# Rattus norvegicus Succinate dehydrogenase [ubiquinone] iron-sulfur subunit, mitochondrial (Sdhb) [P21913]

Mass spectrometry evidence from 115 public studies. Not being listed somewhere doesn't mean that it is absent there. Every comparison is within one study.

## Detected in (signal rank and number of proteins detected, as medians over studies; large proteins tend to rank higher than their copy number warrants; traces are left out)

- kidney tubules | no. 94 of 5900 (1 study)
- left ventricle | no. 120 of 5400 (1 study)
- right ventricle | no. 120 of 3200 (2 studies, 100 to 140)
- kidney | no. 140 of 4000 (6 studies, 94 to 330)
- right atrium | no. 170 of 5700 (1 study)
- left atrium | no. 170 of 5600 (1 study)
- glomerulus | no. 190 of 6200 (1 study)
- heart | no. 120 of 2100 (14 studies, middle half 92 to 140)
- heart left ventricle | no. 150 of 3300 (5 studies, 74 to 200)
- heart ventricle | no. 130 of 2100 (1 study)
- atrial cardiomyocytes | no. 190 of 4400 (1 study)
- cardiomyocytes | no. 170 of 3500 (4 studies, 150 to 460)
- muscle | no. 110 of 1400 (1 study)
- biotube graft | no. 140 of 1600 (1 study)
- medial prefrontal cortex | no. 250 of 4500 (1 study)
- cerebral cortex | no. 260 of 3900 (1 study)
- nucleus accumbens | no. 360 of 5900 (2 studies, 320 to 400)
- Sertoli cells | no. 320 of 4400 (1 study)
- skeletal muscle | no. 260 of 2600 (2 studies, 120 to 390)
- liver | no. 300 of 3300 (13 studies, middle half 220 to 350)
- plantaris muscle | no. 180 of 1100 (1 study)
- frontal cortex | no. 420 of 5800 (2 studies, 370 to 460)
- cerebellum molecular layer | no. 410 of 5100 (1 study)
- hippocampus | no. 360 of 4000 (11 studies, middle half 320 to 510)
- R28 cells | no. 380 of 4200 (1 study)
- spermatocytes | no. 380 of 4300 (1 study)
- spinal cord | no. 450 of 5500 (4 studies, 290 to 870)
- cerebellar white matter | no. 430 of 4900 (1 study)
- tibialis anterior muscle | no. 160 of 640 (1 study)
- spinal dorsal horn | no. 270 of 1700 (1 study)
- bone marrow mesenchymal stromal cells | no. 580 of 7300 (1 study)
- brain | no. 390 of 3000 (8 studies, middle half 240 to 540)
- primary hepatocytes | no. 350 of 2200 (1 study)
- neocortex | no. 430 of 3300 (1 study)
- cochlea | no. 340 of 2000 (1 study)
- spermatids | no. 500 of 4200 (1 study)
- submandibular gland | no. 570 of 4700 (1 study)
- INS-1 832/13 cells | no. 480 of 3200 (1 study)
- oligodendrocyte precursor cells | no. 500 of 3400 (1 study)
- cortical neurons | no. 500 of 3300 (2 studies, 430 to 580)
- NR8383 cells | no. 710 of 6000 (1 study)
- lateral septum | no. 590 of 3800 (1 study)
- medial amygdala | no. 670 of 4500 (1 study)
- primitive heart tube | no. 870 of 7100 (1 study)
- testis | no. 620 of 3000 (4 studies, 510 to 910)
- gastrocnemius muscle | no. 230 of 400 (1 study)
- cultured neuronal cells | no. 960 of 6300 (1 study)
- visual cortex | no. 560 of 1900 (1 study)
- prostate | no. 820 of 3900 (1 study)
- cardiomyocyte-neuron co-culture | no. 660 of 2500 (1 study)
- spleen | no. 700 of 2600 (1 study)
- INS-1E cells | no. 1100 of 6300 (2 studies, 1000 to 1200)
- C6 cells | no. 460 of 1100 (2 studies, 260 to 660)
- colon | no. 610 of 1800 (1 study)
- heart primordium | no. 1200 of 7200 (1 study)
- trigeminal ganglion | no. 1000 of 4800 (1 study)
- ovary | no. 720 of 2400 (1 study)
- neurointermediate lobe of pituitary | no. 1300 of 7400 (2 studies)
- lung | no. 1100 of 5100 (3 studies, 750 to 1200)
- astrocytes | no. 800 of 2200 (2 studies, 520 to 1100)
- RCS cells | no. 1100 of 3400 (1 study)
- thymus | no. 1200 of 3800 (1 study)
- INS-1 cells | no. 1400 of 5000 (1 study)
- ependymal cells | no. 690 of 1100 (1 study)
- cardiac fibroblasts | no. 1200 of 2800 (1 study)
- NR8383 macrophages | no. 830 of 1300 (1 study)
- PC12 cells | no. 1400 of 3600 (1 study)

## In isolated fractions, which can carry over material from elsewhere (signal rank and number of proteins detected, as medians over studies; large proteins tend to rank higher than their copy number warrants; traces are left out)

- kidney, mitochondria | no. 15 of 810 (1 study)
- right ventricle, mitochondria | no. 36 of 2500 (1 study)
- heart, mitochondria | no. 78 of 790 (1 study)
- hippocampus, synaptosomes | no. 140 of 2100 (1 study)
- frontal cortex, synaptosomes | no. 270 of 6700 (1 study)
- liver, microsomes | no. 250 of 5400 (1 study)
- INS-1E cells, membranes | no. 550 of 9300 (1 study)
- striatum, membranes | no. 360 of 2400 (1 study)
- prefrontal cortex, synaptosomes | no. 330 of 1800 (1 study)
- cardiomyocytes, membranes and myofilaments | no. 310 of 1500 (1 study)
- hippocampus, synaptoneurosomes | no. 620 of 3800 (1 study)
- cultured neurons, membranes | no. 620 of 2300 (1 study)
- L6 myoblasts, membranes | no. 1700 of 6200 (1 study)

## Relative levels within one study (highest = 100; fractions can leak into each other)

- right ventricle 100, left ventricle 87, right atrium 43, left atrium 41
- heart 100, skeletal muscle 48, kidney 35, brain 21, down to spleen 4
- kidney 100, skeletal muscle 61, testis 22, lung 15
- kidney 100, liver 49, brain 48, testis 18
- tumor cell spheroids 100, microvascular fragment spheroids 46, angiotumoroids 8
- fractions of INS-1E cells: membranes 100, whole 38, nucleus 11, cytoplasm 2

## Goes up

- 7-day myotubes vs undifferentiated myoblasts, in membrane-enriched fraction of rat L6 myoblast cell line differentiated into myotubes: 1.5× (n=3)

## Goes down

- angiotumoroid (tumor cells plus microvascular fragments) vs tumor cell spheroid, in angiotumoroids of primary rat breast tumor cells co-cultured with adipose-derived microvascular fragments in low-attachment culture vs spheroids of primary rat breast tumor cells grown in low-attachment culture: 12× (n=4)
- angiotumoroid (tumor cells plus microvascular fragments) vs microvascular fragment spheroid, in angiotumoroids of primary rat breast tumor cells co-cultured with adipose-derived microvascular fragments in low-attachment culture vs spheroids of rat adipose-derived microvascular fragments grown in low-attachment culture: 5.5× (n=4)
- 15 days vs day of myocardial infarction, untreated, in heart tissue of rats: 1.6× (n=3)

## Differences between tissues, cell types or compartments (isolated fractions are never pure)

- C6 glioma cells vs astrocytes, in Rattus norvegicus: 2.1× higher (n=11)
- cardiac fibroblasts vs cardiomyocytes, in Rattus norvegicus: 4.2× lower (n=3)
- cytoplasm vs total lysate, in Rattus norvegicus INS-1E cells: 36× lower (n=3)
- membrane fraction vs total lysate, in Rattus norvegicus INS-1E cells: 2.1× higher (n=3)
- nucleus vs total lysate, in Rattus norvegicus INS-1E cells: 3.7× lower (n=3)
- kidney vs lung, in Rattus norvegicus: 10× higher (n=8, technical repeats)
- kidney vs liver, in Rattus norvegicus: 1.9× higher (n=3)
- tubules vs glomeruli, after ex vivo perifusion, in Rattus norvegicus: 2.4× higher (n=3)
- left atrium vs left ventricle, in heart tissue of rats: 2.1× lower (n=3)
- lung vs kidney, in Rattus norvegicus: 7.3× lower (n=4)
- skeletal muscle vs liver, both fresh frozen, in Rattus norvegicus: 3.6× higher (n=4)
- right atrium vs right ventricle, in heart tissue of rats: 2.3× lower (n=3)
- leg muscle vs kidney, in Rattus norvegicus: 1.5× lower (n=4)
- testis vs liver, both fresh frozen, in Rattus norvegicus: 3.1× lower (n=4)
- testis vs kidney, in Rattus norvegicus: 4.5× lower (n=4)
- testis vs liver, in Rattus norvegicus: 2.5× lower (n=3)